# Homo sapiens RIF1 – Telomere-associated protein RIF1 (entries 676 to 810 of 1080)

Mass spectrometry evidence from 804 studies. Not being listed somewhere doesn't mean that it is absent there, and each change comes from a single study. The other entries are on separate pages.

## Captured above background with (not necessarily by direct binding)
* streptavidin pull-downs of biotinylated proteins from human AD-293 cells transiently expressing BirA* fusions, grown with biotin | BirA*-TLK2 pull-down vs BirA* alone | 7.8-fold (n=9)
* co-immunoprecipitates from transfected human cells | IL-12alpha co-IP vs empty vector, both UV-irradiated | 2.6-fold (n=3)
* co-immunoprecipitates from transfected human cells | IL-23alpha co-IP vs empty vector, both UV-irradiated | 3.3-fold (n=3)
* Strep-Tactin pull-downs from human HEK293 Flp-In T-REx cells stably expressing Strep-HA tagged bait proteins | PP1alpha pull-down vs GFP alone | 380-fold (n=3)
* streptavidin pull-downs from human HEK293 cells | EHMT2-BirA*Flag pull-down vs BirA*Flag alone | 8.5-fold (n=3)
* streptavidin pull-downs from human HEK293 cells | tLT330-BirA*Flag pull-down vs BirA*Flag alone | 3.8-fold (n=3)
* Strep-Tactin pull-downs from human HEK293 Jump-In cells expressing Strep-HA tagged bait | SLC6A8 wild-type pull-down vs GFP alone | 10-fold (n=2)
* anti-FLAG pull-downs from human HEK293T cells | PPP1CA-FLAG pull-down (non-targeting siRNA) vs empty FLAG vector | quantified only in PPP1CA siCTRL (n=3)
* anti-FLAG pull-downs from human HEK293T cells | PPP1CA-FLAG pull-down (URI1 siRNA) vs empty FLAG vector | quantified only in PPP1CA siURI1 (n=3)
* Strep-Tactin pull-downs from human HEK293T whole cell extract | Strep-tagged ubiquitin pull-down vs empty beads | 3.3-fold (n=3)
* anti-GFP chromatin pull-downs from human HEK293T cells with doxycycline-induced GFP-tagged protein | ZBTB11-GFP pull-down vs GFP alone | quantified only in ZBTB11-GFP (n=2)
* human 293T cells expressing APEX2 alone or APEX2-tagged ER exit site components | APEX2-SEC12 vs APEX2 alone, in parental cells | 11-fold (n=4)
* human 293T cells expressing APEX2 alone or APEX2-tagged ER exit site components | APEX2-SEC13 vs APEX2 alone, in parental cells | 17-fold (n=4)
* human 293T cells expressing APEX2 alone or APEX2-tagged ER exit site components | APEX2-SEC23B vs APEX2 alone, in parental cells | 12-fold (n=4)
* human 293T cells expressing APEX2 alone or APEX2-tagged ER exit site components | APEX2-SEC24A vs APEX2 alone, in parental cells | 8.6-fold (n=4); this study has 8 more such comparisons
* streptavidin pull-downs from human 293T cells expressing TurboID | TurboID-FOXD1 pull-down vs TurboID alone | 7.7-fold (n=3)
* streptavidin-bead pull-downs from human HEK293T cell lysate | chromatosome (unmodified H1.2) pull-down vs empty beads | 13-fold (n=3)
* ChIP pull-downs of crosslinked chromatin from human Jurkat cells | MYB ChIP vs IgG ChIP, both DMSO-treated | 16-fold (n=4)
* ChIP pull-downs of crosslinked chromatin from human Jurkat cells | MYB ChIP vs IgG ChIP, both dTAG-treated | 4.9-fold (n=4)
* streptavidin pull-downs after antibody-targeted ProtA-Turbo biotinylation in human MCF7 cells | H3K9me3-targeted ProtA-Turbo vs IgG-targeted control | 2.4-fold (n=3)
* streptavidin pull-downs of biotinylated proteins from human MCF7 cells | MAF short isoform-BioID2-HA pull-down vs myc-BioID2 alone | 18-fold (n=2)
* RIME pull-downs from human MCF7 cells | anti-ER pull-down vs rabbit IgG, both Nutlin-treated | quantified only in ER Nutlin (n=4)
* streptavidin pull-downs of biotinylated proteins from human MRC-5/hTERT lung fibroblasts expressing TurboID fusions | IRF9-TurboID vs TurboID-GFP, both with IFN-α2 for 120 min | quantified only in IRF9 120 min (n=3)
* human NCI-H69 small cell lung cancer cells | EZH2 ProtA-TurboID vs IgG control, after DMSO | 3.2-fold (n=3)
* RIME pull-downs from human OCI-Ly7 lymphoma cells | anti-PCGF6 pull-down vs rabbit IgG, DMSO-treated cells | quantified only in PCGF6 DMSO (n=4)
* streptavidin pull-downs from human RCC4 clear cell renal carcinoma cells expressing TurboID fusions | HILPDA-TurboID pull-down vs NES-TurboID pull-down | 8.7-fold (n=2)
* immunoprecipitates from human U2OS cells | anti-SUMO2/3 IP vs control IgG IP, in SENP3 knockout cells | quantified only in KO SUMO2/3 IP (n=3)
* streptavidin pull-downs after antibody-targeted ProtA-Turbo biotinylation in human U937 cells | H3K9me3-targeted ProtA-Turbo vs IgG-targeted control | 2.6-fold (n=3)
* RIME chromatin pull-downs from human VCaP cells | SUMO2/3 pull-down vs IgG control pull-down, vehicle-treated | 33-fold (n=3)

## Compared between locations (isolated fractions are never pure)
* Homo sapiens | embryonal carcinoma cells vs foreskin fibroblasts | quantified only in EC cells (n=3)
* Homo sapiens | cancer-associated fibroblasts vs cancer cell lines | 2.5-fold lower (n=3)
* Homo sapiens CD4+ T cells | nucleus vs cytosol, resting cells | 7.4-fold higher (n=3)
* Homo sapiens cultured cells | nucleus vs cytoplasm in mock-infected cells | 140-fold higher (n=4)
* Homo sapiens | embryonic stem cells vs foreskin fibroblasts | quantified only in hESCs (n=3)
* Homo sapiens | fibroblasts vs iPSCs | 3-fold lower (n=3)
* Homo sapiens | foreskin fibroblasts vs H9 embryonic stem cells | 2.4-fold lower (n=3)
* Homo sapiens | foreskin fibroblasts vs HS980 embryonic stem cells | 2.8-fold lower (n=3)
* Homo sapiens | immortalized HCMEC/D3 cells vs primary HBMVEC | 2.1-fold higher (n=3)
* Homo sapiens HEK293F cells | nuclear fraction vs cytoplasmic fraction | 27-fold higher (n=4)
* human HEK293T cells expressing cleavable epitope-tagged REEP5 | microsomes vs cell lysate | 1.8-fold lower (n=3)
* human HEK293T cells expressing cleavable epitope-tagged SEC61b | microsomes vs cell lysate | 2-fold lower (n=3)
* Homo sapiens | HepG2 cells vs PH5CH hepatocytes | 1.8-fold lower (n=3)
* Homo sapiens | HLE cells vs PH5CH hepatocytes | 1.6-fold lower (n=3)
* Homo sapiens | HT-29 cells vs iPSCs | 1.4-fold lower (n=3)
* Homo sapiens | HUVECs vs iPSCs | 14-fold lower (n=3)
* Homo sapiens | liver sinusoidal endothelial cells vs hepatocytes | 8.2-fold higher (n=3)
* human neural stem cells | nucleus vs whole cell input | 6.3-fold higher (n=4)
* human neural stem cells | nucleus vs cytosol | 8.4-fold higher (n=4)
* Homo sapiens | hSYN1::dTomato+ neurons vs SOX2::EGFP+ progenitors at day 40 | 2.2-fold lower (n=3)
* Homo sapiens | hSYN1::dTomato+ neurons vs SOX2::EGFP+ progenitors at day 60 | 1.9-fold lower (n=3)
* Homo sapiens | hSYN1::dTomato+ neurons vs SOX2::EGFP+ progenitors at day 90 | 1.8-fold lower (n=3)
* Homo sapiens | hSYN1::dTomato+ neurons vs SOX2::EGFP+ progenitors at day 120 | 1.6-fold lower (n=3)
* Homo sapiens | RKO cells vs iPSCs | 2-fold lower (n=3)

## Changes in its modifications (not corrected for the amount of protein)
* K1021 acetylation (Q5UIP0): human HAP1 cells | HDAC3 knockout with catalytically inactive HDAC3 vs wild type | 1.9-fold higher (n=3)
* K1300 acetylation (Q5UIP0): human HAP1 cells | MS-275 (3 µM, 6 h) vs untreated | 1.6-fold higher (n=3)
* K1300 acetylation (Q5UIP0): human HAP1 cells | MS-275 (3 µM, 24 h) vs untreated | 2.1-fold higher (n=3)
* K1300 acetylation (Q5UIP0): human HAP1 cells | HDAC3 knockout with catalytically inactive HDAC3 vs wild type | 1.7-fold higher (n=3)
* K1524 acetylation (Q5UIP0): human HAP1 cells | HDAC3 knockout with catalytically inactive HDAC3 vs wild type | 1.5-fold higher (n=3)
* K1588 acetylation (Q5UIP0): human HAP1 cells | HDAC3 knockout with catalytically inactive HDAC3 vs wild type | 1.4-fold higher (n=3)
* K1615 acetylation (Q5UIP0): human HAP1 cells | HDAC3 knockout with catalytically inactive HDAC3 vs wild type | 1.7-fold higher (n=3)
* K1699 acetylation (Q5UIP0): human HAP1 cells | HDAC3 knockout with catalytically inactive HDAC3 vs wild type | 2-fold higher (n=3)
* K1721 acetylation (Q5UIP0): human HAP1 cells | HDAC3 knockout with catalytically inactive HDAC3 vs wild type | 1.4-fold higher (n=3)
* K1738 acetylation (Q5UIP0): human HAP1 cells | HDAC3 knockout with catalytically inactive HDAC3 vs wild type | 1.7-fold higher (n=3)
* K1744 acetylation (Q5UIP0): human HAP1 cells | HDAC3 knockout with catalytically inactive HDAC3 vs wild type | 1.4-fold higher (n=3)
* K315 acetylation (Q5UIP0): human HAP1 cells | HDAC3 knockout with catalytically inactive HDAC3 vs wild type | 1.7-fold higher (n=3)
* K518 acetylation (Q5UIP0): human HAP1 cells | MS-275 (3 µM, 24 h) vs untreated | 1.4-fold higher (n=3)
* K518 acetylation (Q5UIP0): human HAP1 cells | HDAC3 knockout with catalytically inactive HDAC3 vs wild type | 1.7-fold higher (n=3)
* K521 acetylation (Q5UIP0): human HAP1 cells | HDAC3 knockout with catalytically inactive HDAC3 vs wild type | 1.4-fold higher (n=3)
* S1008 phosphorylation (Q5UIP0): human cardiac myocytes (HCM) in culture | 10% serum (10 min) vs untreated | 2.9-fold higher (n=4)
* S1008 phosphorylation (Q5UIP0): human retinal pigment epithelial cells | okadaic acid vs untreated | 5-fold higher (n=3)
* S1008 phosphorylation (Q5UIP0): human RPE1 epithelial cells | DYRK1B-SFB overexpression (doxycycline, 36 h) vs DYRK1B control line | 1.3-fold lower (n=2)
* S1008 phosphorylation (Q5UIP0): human RPE-1 retinal pigment epithelial cells | DYRK1A(WT)-SFB overexpression vs parental | 2-fold lower (n=4)
* S1008 phosphorylation (Q5UIP0): human RPE-1 retinal pigment epithelial cells | kinase-dead DYRK1A(K188R)-SFB vs wild-type DYRK1A-SFB overexpression | 2.2-fold higher (n=4)
* S1046 phosphorylation (Q5UIP0): human NCI-H358 lung cancer cells | MRTX1257 (24 h) vs DMSO | 2.2-fold lower (n=4)
* S1046 phosphorylation (Q5UIP0): human HaCaT cells | 10% serum (10 min) vs untreated | 3.4-fold higher (n=4)
* S1046 phosphorylation (Q5UIP0): human ML-1 cells | 10% serum (10 min) vs untreated | 170-fold higher (n=4)
* S1046 phosphorylation (Q5UIP0): human PANC-1 pancreatic carcinoma cells | vvDD-IL2 vaccinia virus infection vs mock | 1.4-fold higher (n=4)
* S1046 phosphorylation (Q5UIP0): human pancreatic ductal adenocarcinoma cells | copanlisib plus subasumstat (24 h) vs vehicle control (24 h) | 2.1-fold higher (n=3)
* S1046 phosphorylation (Q5UIP0): human pluripotent stem cells differentiating into cerebral organoids | 8 days vs 0 min of differentiation | 1.7-fold lower (n=4)
* S1151 phosphorylation (Q5UIP0): human HaCaT cells | 10% serum (10 min) vs untreated | 8.1-fold higher (n=4)
* S1151 phosphorylation (Q5UIP0): human PANC-1 pancreatic carcinoma cells | vvDD-IL2 vaccinia virus infection vs mock | 2.1-fold higher (n=4)
* S1157 phosphorylation (Q5UIP0): human HaCaT cells | 10% serum (10 min) vs untreated | 4.7-fold higher (n=4)
* S1157 phosphorylation (Q5UIP0): human PANC-1 pancreatic carcinoma cells | vvDD-IL2 vaccinia virus infection vs mock | 2.3-fold higher (n=4)
* S1162 phosphorylation (Q5UIP0): human OVCAR5 ovarian cancer cells | cisplatin for 24 h vs untreated, V5-CT45 cells | quantified only in CT45 cisplatin 24h (n=4)
* S1162 phosphorylation (Q5UIP0): human pancreatic ductal adenocarcinoma cells | copanlisib plus subasumstat (24 h) vs vehicle control (24 h) | 2-fold lower (n=3)
* S1166 phosphorylation (Q5UIP0): human PANC-1 pancreatic carcinoma cells | vvDD-IL2 vaccinia virus infection vs mock | 3.6-fold higher (n=4)
* S1166 phosphorylation (Q5UIP0): human pluripotent stem cells differentiating into cerebral organoids | 8 days vs 0 min of differentiation | 2.2-fold lower (n=4)
* S1168 phosphorylation (Q5UIP0): human PANC-1 pancreatic carcinoma cells | vvDD-IL2 vaccinia virus infection vs mock | 4.2-fold higher (n=4)
* S1184 phosphorylation (Q5UIP0): human PANC-1 pancreatic carcinoma cells | vvDD-IL2 vaccinia virus infection vs mock | 1.5-fold higher (n=4)
* S1236 phosphorylation (Q5UIP0): human NCI-H358 lung cancer cells | MRTX1257 (72 h) vs DMSO | 1.4-fold lower (n=4)
* S1236 phosphorylation (Q5UIP0): human HaCaT cells | 10% serum (10 min) vs untreated | 1.9-fold higher (n=4)
* S1236 phosphorylation (Q5UIP0): human pluripotent stem cells differentiating into cerebral organoids | 4 days vs 0 min of differentiation | 1.6-fold lower (n=4)
* S1236 phosphorylation (Q5UIP0): human pluripotent stem cells differentiating into cerebral organoids | 8 days vs 0 min of differentiation | 1.6-fold lower (n=4)
* S1238 phosphorylation (Q5UIP0): human pluripotent stem cells differentiating into cerebral organoids | 8 days vs 0 min of differentiation | 1.5-fold lower (n=4)
* S1384 phosphorylation (Q5UIP0): human PANC-1 pancreatic carcinoma cells | vvDD-IL2 vaccinia virus infection vs mock | 1.6-fold higher (n=4)
* S1384 phosphorylation (Q5UIP0): human pancreatic ductal adenocarcinoma cells | copanlisib plus subasumstat (24 h) vs vehicle control (24 h) | 1.5-fold higher (n=3)
* S1403 phosphorylation (Q5UIP0): human HaCaT cells | 10% serum (10 min) vs untreated | 3.9-fold higher (n=4)
* S1403 phosphorylation (Q5UIP0): human ML-1 cells | 10% serum (10 min) vs untreated | 1.8-fold higher (n=4)
* S1403 phosphorylation (Q5UIP0): human RPE-1 retinal pigment epithelial cells | DYRK1A(WT)-SFB overexpression vs parental | 1.9-fold lower (n=4)
* S1403 phosphorylation (Q5UIP0): human RPE-1 retinal pigment epithelial cells | kinase-dead DYRK1A(K188R)-SFB vs wild-type DYRK1A-SFB overexpression | 1.9-fold higher (n=4)
* S1422 phosphorylation (Q5UIP0): human BL-2 Burkitt lymphoma cells | 30 min anti-IgM stimulation vs unstimulated, both with DMSO solvent | 1.9-fold higher (n=2)
* S1422 phosphorylation (Q5UIP0): human BT-474 cells | 10% serum (10 min) vs untreated | 3.4-fold higher (n=4)
* S1422 phosphorylation (Q5UIP0): human cardiac myocytes (HCM) in culture | 10% serum (10 min) vs untreated | 3.3-fold higher (n=4)
* S1422 phosphorylation (Q5UIP0): human DLD-1 cells | 10% serum (10 min) vs untreated | 3.6-fold higher (n=4)
* S1422 phosphorylation (Q5UIP0): human HaCaT cells | 10% serum (10 min) vs untreated | 4.8-fold higher (n=4)
* S1422 phosphorylation (Q5UIP0): human HCT116 cells | Salmonella infection (30 min) vs uninfected | 3.3-fold higher (n=3)
* S1422 phosphorylation (Q5UIP0): human HCT116 cells | Salmonella infection (2 h) vs uninfected | 1.5-fold higher (n=3)
* S1422 phosphorylation (Q5UIP0): human HCT116 cells | Salmonella infection for 2 h vs 30 min | 2.1-fold lower (n=3)
* S1422 phosphorylation (Q5UIP0): human MIA PaCa-2 cells | 10% serum (10 min) vs untreated | 2-fold higher (n=4)
* S1422 phosphorylation (Q5UIP0): human ML-1 cells | 10% serum (10 min) vs untreated | 2.5-fold higher (n=4)
* S1422 phosphorylation (Q5UIP0): human SH-SY5Y neuroblastoma cells, serum-starved for 4 h | insulin (10 nM, 15 min) vs unstimulated | 2.3-fold higher (n=5)
* S1422 phosphorylation (Q5UIP0): human SH-SY5Y neuroblastoma cells, serum-starved for 4 h | IGF-1 (10 nM, 15 min) vs unstimulated | 2.4-fold higher (n=6)
* S1422 phosphorylation (Q5UIP0): human SH-SY5Y neuroblastoma cells, serum-starved for 4 h | 1Ins analog (10 nM, 15 min) vs unstimulated | 2.5-fold higher (n=6)
* S1422 phosphorylation (Q5UIP0): human skin-derived mast cells cultured from skin | SCF (8 min) vs untreated | 3.4-fold higher (n=3)
* S1422 phosphorylation (Q5UIP0): human pluripotent stem cells differentiating into cerebral organoids | 4 days vs 0 min of differentiation | 1.6-fold lower (n=4)
* S1422 phosphorylation (Q5UIP0): human pluripotent stem cells differentiating into cerebral organoids | 8 days vs 0 min of differentiation | 2.3-fold lower (n=4)
* S1422 phosphorylation (Q5UIP0): human SW837 colorectal cancer cells | MRTX1257 (72 h) vs DMSO | 1.5-fold lower (n=4)
* S1431 phosphorylation (Q5UIP0): human PANC-1 pancreatic carcinoma cells | vvDD-IL2 vaccinia virus infection vs mock | 2.3-fold higher (n=4)
* S1431 phosphorylation (Q5UIP0): human pancreatic ductal adenocarcinoma cells | copanlisib plus subasumstat (24 h) vs vehicle control (24 h) | 1.9-fold higher (n=3)
* S1431 phosphorylation (Q5UIP0): human U2OS cells | thapsigargin (1 h) vs DMSO control | 4.3-fold higher (n=4)
* S1437 phosphorylation (Q5UIP0): human PANC-1 pancreatic carcinoma cells | vvDD-IL2 vaccinia virus infection vs mock | 1.9-fold higher (n=4)
* S1454 phosphorylation (Q5UIP0): human NCI-H358 lung cancer cells | MRTX1257 (24 h) vs DMSO | 1.5-fold lower (n=4)
* S1454 phosphorylation (Q5UIP0): human MIA PaCa-2 pancreatic cancer cells | MRTX1257 (24 h) vs DMSO | 1.9-fold lower (n=4)
* S1454 phosphorylation (Q5UIP0): human OVCAR5 ovarian cancer cells | cisplatin for 24 h vs untreated, V5 control cells | 2-fold lower (n=4)
* S1454 phosphorylation (Q5UIP0): human OVCAR5 ovarian cancer cells | cisplatin for 24 h vs untreated, V5-CT45 cells | 3.9-fold lower (n=4)
* S1454 phosphorylation (Q5UIP0): human PANC-1 pancreatic carcinoma cells | vvDD-IL2 vaccinia virus infection vs mock | 1.4-fold lower (n=4)
* S1454 phosphorylation (Q5UIP0): human pancreatic ductal adenocarcinoma cells | copanlisib (24 h) vs vehicle control (24 h) | 2.6-fold lower (n=3)
* S1454 phosphorylation (Q5UIP0): human pancreatic ductal adenocarcinoma cells | copanlisib plus subasumstat (24 h) vs vehicle control (24 h) | 2.6-fold lower (n=3)
* S1454 phosphorylation (Q5UIP0): human pluripotent stem cells differentiating into cerebral organoids | 4 days vs 0 min of differentiation | 2.1-fold lower (n=4)
* S1454 phosphorylation (Q5UIP0): human pluripotent stem cells differentiating into cerebral organoids | 8 days vs 0 min of differentiation | 2.9-fold lower (n=4)
* S1542 phosphorylation (Q5UIP0): human BT-474 cells | 10% serum (10 min) vs untreated | 3.6-fold higher (n=4)
* S1542 phosphorylation (Q5UIP0): human cardiac myocytes (HCM) in culture | 10% serum (10 min) vs untreated | 3.7-fold higher (n=4)
* S1542 phosphorylation (Q5UIP0): human DLD-1 cells | 10% serum (10 min) vs untreated | 4.9-fold higher (n=4)
* S1542 phosphorylation (Q5UIP0): FACS-sorted erythroid cells from in vitro differentiation of human CD34+ hematopoietic stem and progenitor cells | orthochromatic stage vs polychromatophilic stage | 4.5-fold lower (n=4)
* S1542 phosphorylation (Q5UIP0): human HaCaT cells | 10% serum (10 min) vs untreated | 4.7-fold higher (n=4)